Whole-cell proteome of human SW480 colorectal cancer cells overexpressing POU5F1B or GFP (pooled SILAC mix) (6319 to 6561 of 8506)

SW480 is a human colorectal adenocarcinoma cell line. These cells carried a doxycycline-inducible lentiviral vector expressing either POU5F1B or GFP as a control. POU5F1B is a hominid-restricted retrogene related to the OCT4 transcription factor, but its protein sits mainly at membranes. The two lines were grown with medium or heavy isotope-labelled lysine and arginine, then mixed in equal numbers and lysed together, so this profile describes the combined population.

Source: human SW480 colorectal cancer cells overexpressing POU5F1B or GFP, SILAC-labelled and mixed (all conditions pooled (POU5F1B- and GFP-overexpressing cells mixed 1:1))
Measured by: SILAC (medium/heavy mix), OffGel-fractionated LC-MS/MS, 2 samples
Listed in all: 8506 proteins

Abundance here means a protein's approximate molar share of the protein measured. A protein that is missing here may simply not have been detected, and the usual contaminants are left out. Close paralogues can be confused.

Rank	Gene name	Description	Share (ppm)	Found in
6319	VSIG10	V-set and immunoglobulin domain-containing protein 10	3.5	2/2
6320	PRELID3B	PRELI domain containing protein 3B	3.5	2/2
6321	CBFA2T2	Protein CBFA2T2	3.5	2/2
6322	KCTD14	BTB/POZ domain-containing protein KCTD14	3.5	2/2
6323	PXMP2	Peroxisomal membrane protein 2	3.5	2/2
6324	SLC22A4	Solute carrier family 22 member 4	3.5	2/2
6325	GNA12	Guanine nucleotide-binding protein subunit alpha-12	3.5	2/2
6326	ARHGAP26	Rho GTPase-activating protein 26	3.5	2/2
6327	ARHGEF39	Rho guanine nucleotide exchange factor 39	3.5	2/2
6328	SHROOM2	Protein Shroom2	3.5	2/2
6329	SORBS2	Sorbin and SH3 domain-containing protein 2	3.5	2/2
6330	ARL6	ADP-ribosylation factor-like protein 6	3.5	2/2
6331	S100A8	Protein S100-A8	3.5	2/2
6332	CEP250	Centrosome-associated protein CEP250	3.5	2/2
6333	TRAPPC11	Trafficking protein particle complex subunit 11	3.5	2/2
6334	FBXL20	F-box/LRR-repeat protein 20	3.5	2/2
6335	ILRUN	Protein ILRUN	3.5	2/2
6336	METTL17	Ribosome assembly protein METTL17, mitochondrial	3.4	2/2
6337	NSUN6	tRNA (cytosine(72)-C(5))-methyltransferase NSUN6	3.4	2/2
6338	MASTL	Serine/threonine-protein kinase greatwall	3.4	2/2
6339	BSPRY	B box and SPRY domain-containing protein	3.4	2/2
6340	ZDHHC9	Palmitoyltransferase ZDHHC9	3.4	2/2
6341	BCLAF3	BCLAF1 and THRAP3 family member 3	3.4	2/2
6342	MBIP	MAP3K12-binding inhibitory protein 1	3.4	2/2
6343	CCDC174	Coiled-coil domain-containing protein 174	3.4	2/2
6344	E2F6	Transcription factor E2F6	3.4	2/2
6345	ICE2	Little elongation complex subunit 2	3.4	2/2
6346	R3HDM1	R3H domain-containing protein 1	3.4	2/2
6347	TWNK	Twinkle mtDNA helicase	3.4	2/2
6348	RNF169	E3 ubiquitin-protein ligase RNF169	3.4	2/2
6349	ZNF687	Zinc finger protein 687	3.4	2/2
6350	SNX33	Sorting nexin-33	3.4	2/2
6351	TAOK2	Serine/threonine-protein kinase TAO2	3.4	2/2
6352	BCAS3	BCAS3 microtubule associated cell migration factor	3.4	2/2
6353	KIF1B	Kinesin-like protein KIF1B	3.4	2/2
6354	FASTK	Fas-activated serine/threonine kinase	3.4	1/2
6355	FAM118A	Protein FAM118A	3.4	2/2
6356	KAT2A	Histone acetyltransferase KAT2A	3.4	2/2
6357	MYCBP2	E3 ubiquitin-protein ligase MYCBP2	3.4	2/2
6358	UHRF2	E3 ubiquitin-protein ligase UHRF2	3.4	2/2
6359	FEZ2	Fasciculation and elongation protein zeta-2	3.4	2/2
6360	ESRRA	Steroid hormone receptor ERR1	3.4	2/2
6361	SCAND1	SCAN domain-containing protein 1	3.4	2/2
6362	PATZ1	POZ-, AT hook-, and zinc finger-containing protein 1	3.4	2/2
6363	UBN2	Ubinuclein-2	3.4	2/2
6364	CDCA7	Cell division cycle-associated protein 7	3.4	2/2
6365	CRELD1	Protein disulfide isomerase CRELD1	3.4	2/2
6366	TULP3	Tubby-related protein 3	3.4	2/2
6367	INPP5F	Phosphatidylinositide phosphatase SAC2	3.4	2/2
6368	B4GALT3	Beta-1,4-galactosyltransferase 3	3.4	2/2
6369	P3H3	Prolyl 3-hydroxylase 3	3.4	2/2
6370	USF1	Upstream stimulatory factor 1	3.4	2/2
6371	TMEM63B	Mechanosensitive cation channel TMEM63B	3.4	2/2
6372	OXNAD1	Oxidoreductase NAD-binding domain-containing protein 1	3.4	2/2
6373	STK3	Serine/threonine-protein kinase 3	3.4	2/2
6374	E4F1	Transcription factor E4F1	3.4	2/2
6375	KIZ	Centrosomal protein kizuna	3.4	2/2
6376	ACTMAP	Actin maturation protease	3.3	2/2
6377	RAD9A	Cell cycle checkpoint control protein RAD9A	3.3	2/2
6378	XYLB	Xylulose kinase	3.3	2/2
6379	COLGALT2	Procollagen galactosyltransferase 2	3.3	2/2
6380	SLC25A25	Mitochondrial adenyl nucleotide antiporter SLC25A25	3.3	2/2
6381	SYTL4	Synaptotagmin-like protein 4	3.3	2/2
6382	CYFIP2	Cytoplasmic FMR1-interacting protein 2	3.3	2/2
6383	ZMIZ1	Zinc finger MIZ domain-containing protein 1	3.3	2/2
6384	HEG1	Protein HEG homolog 1	3.3	2/2
6385	TMEM175	Endosomal/lysosomal proton channel TMEM175	3.3	2/2
6386	ZNF292	Zinc finger protein 292	3.3	2/2
6387	DALRD3	DALR anticodon-binding domain-containing protein 3	3.3	2/2
6388	SDK1	Protein sidekick-1	3.3	2/2
6389	KIDINS220	Kinase D-interacting substrate of 220 kDa	3.3	2/2
6390	FCHSD1	F-BAR and double SH3 domains protein 1	3.3	2/2
6391	SHROOM1	Protein Shroom1	3.3	2/2
6392	IDNK	Probable gluconokinase	3.3	2/2
6393	NAAA	N-acylethanolamine-hydrolyzing acid amidase	3.3	2/2
6394	CMC4	Cx9C motif-containing protein 4	3.3	1/2
6395	RBM41	RNA-binding protein 41	3.3	2/2
6396	PLAAT3	Phospholipase A and acyltransferase 3	3.3	2/2
6397	MSANTD4	Myb/SANT-like DNA-binding domain-containing protein 4	3.3	2/2
6398	FBXO3	F-box only protein 3	3.3	2/2
6399	DNAJC16	DnaJ homolog subfamily C member 16	3.3	2/2
6400	DMTN	Dematin	3.3	2/2
6401	RAB11FIP5	Rab11 family-interacting protein 5	3.3	2/2
6402	SIPA1L3	Signal-induced proliferation-associated 1-like protein 3	3.3	2/2
6403	ZNF316	Zinc finger protein 316	3.3	2/2
6404	ZFAND1	AN1-type zinc finger protein 1	3.3	2/2
6405	FAM86B1/FAM86B2/EEF2KMT	Putative protein N-methyltransferase FAM86B1	3.3	2/2
6406	MAP4K3	Mitogen-activated protein kinase kinase kinase kinase 3	3.3	2/2
6407	GEN1	Flap endonuclease GEN homolog 1	3.3	2/2
6408	ADAT2	tRNA-specific adenosine deaminase 2	3.3	2/2
6409	ZDHHC3	Palmitoyltransferase ZDHHC3	3.3	2/2
6410	ANGEL1	Protein angel homolog 1	3.3	2/2
6411	PARP9	Protein mono-ADP-ribosyltransferase PARP9	3.3	2/2
6412	MTF2	Metal-response element-binding transcription factor 2	3.3	2/2
6413	NBEA	Neurobeachin	3.3	2/2
6414	ZBTB21	Zinc finger and BTB domain-containing protein 21	3.3	2/2
6415	DUSP22	Dual specificity protein phosphatase 22	3.3	1/2
6416	PTCD2	Pentatricopeptide repeat-containing protein 2, mitochondrial	3.3	2/2
6417	ANKRD1	Ankyrin repeat domain-containing protein 1	3.2	2/2
6418	GPX7	Glutathione peroxidase 7	3.2	2/2
6419	GPBP1	Vasculin	3.2	2/2
6420	SLC35F2	Solute carrier family 35 member F2	3.2	2/2
6421	SMPD1	Sphingomyelin phosphodiesterase	3.2	2/2
6422	CLEC16A	Protein CLEC16A	3.2	2/2
6423	SMAD1	Mothers against decapentaplegic homolog 1	3.2	2/2
6424	PRR5L	Proline-rich protein 5-like	3.2	2/2
6425	PLEKHA2	Pleckstrin homology domain-containing family A member 2	3.2	2/2
6426	AGGF1	Angiogenic factor with G patch and FHA domains 1	3.2	2/2
6427	ACYP2	Acylphosphatase-2	3.2	2/2
6428	PHACTR2	Phosphatase and actin regulator 2	3.2	2/2
6429	KDM1B	Lysine-specific histone demethylase 2	3.2	2/2
6430	RNF170	E3 ubiquitin-protein ligase RNF170	3.2	1/2
6431	LRRK1	Leucine-rich repeat serine/threonine-protein kinase 1	3.2	2/2
6432	DGAT1	Diacylglycerol O-acyltransferase 1	3.2	2/2
6433	VANGL1	Vang-like protein 1	3.2	2/2
6434	MAZ	Myc-associated zinc finger protein	3.2	2/2
6435	USP1	Ubiquitin carboxyl-terminal hydrolase 1	3.2	2/2
6436	DMKN	Dermokine	3.2	2/2
6437	RAPGEF3	Rap guanine nucleotide exchange factor 3	3.2	2/2
6438	USP32	Ubiquitin carboxyl-terminal hydrolase 32	3.2	2/2
6439	WDR24	GATOR2 complex protein WDR24	3.2	2/2
6440	TADA2B	Transcriptional adapter 2-beta	3.2	2/2
6441	TAF2	Transcription initiation factor TFIID subunit 2	3.2	2/2
6442	XPR1	Solute carrier family 53 member 1	3.2	2/2
6443	LPGAT1	Acyl-CoA:lysophosphatidylglycerol acyltransferase 1	3.2	2/2
6444	ABCC3	ATP-binding cassette sub-family C member 3	3.2	2/2
6445	IPO13	Importin-13	3.2	2/2
6446	ANKRD46	Ankyrin repeat domain-containing protein 46	3.2	2/2
6447	MAN2A2	Alpha-mannosidase 2x	3.2	2/2
6448	ITGA7	Integrin alpha-7	3.2	2/2
6449	BACE2	Beta-secretase 2	3.2	2/2
6450	AJUBA	LIM domain-containing protein ajuba	3.2	2/2
6451	SLC35D2	Nucleotide sugar transporter SLC35D2	3.2	2/2
6452	WWOX	WW domain-containing oxidoreductase	3.2	2/2
6453	ARHGAP29	Rho GTPase-activating protein 29	3.2	2/2
6454	PHF12	PHD finger protein 12	3.2	2/2
6455	NHSL3	NHS-like protein 3	3.2	2/2
6456	OFD1	Centriole and centriolar satellite protein OFD1	3.2	2/2
6457	CDT1	DNA replication factor Cdt1	3.2	2/2
6458	ANKRD13A	Ankyrin repeat domain-containing protein 13A	3.2	2/2
6459	APBA3	Amyloid-beta A4 precursor protein-binding family A member 3	3.2	2/2
6460	DNAJC25	DnaJ homolog subfamily C member 25	3.2	2/2
6461	LRRCC1	Leucine-rich repeat and coiled-coil domain-containing protein 1	3.1	2/2
6462	TMCO6	Transmembrane and coiled-coil domain-containing protein 6	3.1	2/2
6463	SCML2	Sex comb on midleg-like protein 2	3.1	2/2
6464	SPATA20	Spermatogenesis-associated protein 20	3.1	2/2
6465	USP40	Ubiquitin carboxyl-terminal hydrolase 40	3.1	2/2
6466	USP34	Ubiquitin carboxyl-terminal hydrolase 34	3.1	2/2
6467	ORC1	Origin recognition complex subunit 1	3.1	2/2
6468	VDR	Vitamin D3 receptor	3.1	2/2
6469	TBC1D25	TBC1 domain family member 25	3.1	2/2
6470	ZNF767P/ZNF783/ZNF746/…	Protein ZNF767	3.1	2/2
6471	E2F3	Transcription factor E2F3	3.1	2/2
6472	SEMA4C	Semaphorin-4C	3.1	2/2
6473	GTPBP3	5-taurinomethyluridine-[tRNA] synthase subunit GTPB3, mitochondrial	3.1	2/2
6474	SH3D19	SH3 domain-containing protein 19	3.1	2/2
6475	KIFAP3	Kinesin-associated protein 3	3.1	2/2
6476	AFG2B	ATPase family gene 2 protein homolog B	3.1	2/2
6477	NOTCH1	Neurogenic locus notch homolog protein 1	3.1	2/2
6478	DEF6	Differentially expressed in FDCP 6 homolog	3.1	2/2
6479	MAB21L4	Protein mab-21-like 4	3.1	2/2
6480	ELL	RNA polymerase II elongation factor ELL	3.1	2/2
6481	SYNE1	Nesprin-1	3.1	2/2
6482	DST	Dystonin	3.1	2/2
6483	RPP21	Ribonuclease P protein subunit p21	3.1	2/2
6484	METTL8	tRNA N(3)-cytidine methyltransferase METTL8, mitochondrial	3.1	2/2
6485	YJU2B	Probable splicing factor YJU2B	3.1	2/2
6486	TMEM131	Transmembrane protein 131	3.1	2/2
6487	SLC38A7	Sodium-coupled neutral amino acid transporter 7	3.1	2/2
6488	BOC	Brother of CDO	3.1	1/2
6489	FBP1	Fructose-1,6-bisphosphatase 1	3.1	2/2
6490	VAMP4	Vesicle-associated membrane protein 4	3.1	2/2
6491	CCDC120	Coiled-coil domain-containing protein 120	3.1	2/2
6492	ATF2	Cyclic AMP-dependent transcription factor ATF-2	3.1	2/2
6493	RNF123	E3 ubiquitin-protein ligase RNF123	3.1	2/2
6494	SOX13	Transcription factor SOX-13	3	2/2
6495	EPC2	Enhancer of polycomb homolog 2	3	2/2
6496	UBXN8	UBX domain-containing protein 8	3	2/2
6497	HOXA10	Homeobox protein Hox-A10	3	1/2
6498	PIAS1	E3 SUMO-protein ligase PIAS1	3	2/2
6499	PAN2	PAN2-PAN3 deadenylation complex catalytic subunit PAN2	3	2/2
6500	MTMR9	Myotubularin-related protein 9	3	2/2
6501	MFSD5	Molybdate-anion transporter	3	2/2
6502	ACOT4	Peroxisomal succinyl-coenzyme A thioesterase	3	2/2
6503	ITPRIP	Inositol 1,4,5-trisphosphate receptor-interacting protein	3	2/2
6504	TBCK	TBC domain-containing protein kinase-like protein	3	2/2
6505	KDM3A	Lysine-specific demethylase 3A	3	2/2
6506	TTC8	Tetratricopeptide repeat protein 8	3	2/2
6507	RALGAPA2	Ral GTPase-activating protein subunit alpha-2	3	2/2
6508	CCDC77	Coiled-coil domain-containing protein 77	3	2/2
6509	CAPN6	Calpain-6	3	2/2
6510	STARD3NL	STARD3 N-terminal-like protein	3	2/2
6511	MTARC2	Mitochondrial amidoxime reducing component 2	3	2/2
6512	CARMIL1	F-actin-uncapping protein LRRC16A	3	2/2
6513	SNAPC4	snRNA-activating protein complex subunit 4	3	2/2
6514	SIKE1	Suppressor of IKBKE 1	3	2/2
6515	RRN3	RNA polymerase I-specific transcription initiation factor RRN3	3	2/2
6516	OSCP1	Protein OSCP1	3	2/2
6517	PLD2	Phospholipase D2	3	2/2
6518	WEE1	Wee1-like protein kinase	3	2/2
6519	SPRYD3	SPRY domain-containing protein 3	3	2/2
6520	RPS6KB2	Ribosomal protein S6 kinase beta-2	3	2/2
6521	CENPE	Centromere-associated protein E	3	2/2
6522	ACAD11	Acyl-CoA dehydrogenase family member 11	3	2/2
6523	TCIRG1	V-type proton ATPase 116 kDa subunit a 3	3	2/2
6524	ASPHD2	Aspartate beta-hydroxylase domain-containing protein 2	3	2/2
6525	BCOR	BCL-6 corepressor	3	2/2
6526	RECQL4	ATP-dependent DNA helicase Q4	3	2/2
6527	PXMP4	Peroxisomal membrane protein 4	3	2/2
6528	BCL2L11	Bcl-2-like protein 11	3	2/2
6529	POLR3G	DNA-directed RNA polymerase III subunit RPC7	3	2/2
6530	SIK3	Serine/threonine-protein kinase SIK3	3	2/2
6531	SNX19	Sorting nexin-19	2.9	2/2
6532	GPX2	Glutathione peroxidase 2	2.9	2/2
6533	PAG1	Phosphoprotein associated with glycosphingolipid-enriched microdomains 1	2.9	2/2
6534	SMYD4	Protein-lysine N-methyltransferase SMYD4	2.9	2/2
6535	MOB3A	MOB kinase activator 3A	2.9	2/2
6536	OSBPL5	Oxysterol-binding protein-related protein 5	2.9	2/2
6537	SNX14	Sorting nexin-14	2.9	2/2
6538	KPTN	KICSTOR complex protein kaptin	2.9	2/2
6539	NFX1	Transcriptional repressor NF-X1	2.9	2/2
6540	SLC25A40	Mitochondrial glutathione transporter SLC25A40	2.9	2/2
6541	NBEAL2	Neurobeachin-like protein 2	2.9	2/2
6542	GALNT4	Polypeptide N-acetylgalactosaminyltransferase 4	2.9	2/2
6543	PSD4	PH and SEC7 domain-containing protein 4	2.9	2/2
6544	ZNF878	Zinc finger protein 878	2.9	2/2
6545	IL6ST	Interleukin-6 receptor subunit beta	2.9	2/2
6546	FBXO44	F-box only protein 44	2.9	2/2
6547	MTMR12	Myotubularin-related protein 12	2.9	2/2
6548	ASXL2	Putative Polycomb group protein ASXL2	2.9	2/2
6549	LPIN2	Phosphatidate phosphatase LPIN2	2.9	2/2
6550	RHOBTB3	Rho-related BTB domain-containing protein 3	2.9	2/2
6551	ZDHHC17	Palmitoyltransferase ZDHHC17	2.9	2/2
6552	MGAT4B	Alpha-1,3-mannosyl-glycoprotein 4-beta-N-acetylglucosaminyltransferase B	2.9	2/2
6553	PRR12	Proline-rich protein 12	2.9	2/2
6554	RSAD1	Radical S-adenosyl methionine domain-containing protein 1, mitochondrial	2.9	2/2
6555	GKAP1	G kinase-anchoring protein 1	2.9	2/2
6556	ZMIZ2	Zinc finger MIZ domain-containing protein 2	2.9	2/2
6557	WDR47	WD repeat-containing protein 47	2.9	2/2
6558	TASP1	Threonine aspartase 1	2.9	2/2
6559	ACADS	Short-chain specific acyl-CoA dehydrogenase, mitochondrial	2.9	2/2
6560	SESN2	Sestrin-2	2.9	2/2
6561	VARS2	Valine--tRNA ligase, mitochondrial	2.9	2/2